Title: Os09g0539800 Os09g0539800 protein, Oryza sativa

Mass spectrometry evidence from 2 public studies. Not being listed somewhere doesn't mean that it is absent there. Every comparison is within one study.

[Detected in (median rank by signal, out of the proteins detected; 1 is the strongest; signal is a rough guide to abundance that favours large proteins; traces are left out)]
- seed: no. 1400 of 6000 (1 study)
- shoot: no. 2900 of 4300 (1 study)
- leaf: no. 4000 of 7800 (1 study)

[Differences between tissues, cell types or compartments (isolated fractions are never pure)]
- Oryza sativa; seed vs leaf: 3.7x higher (n=3)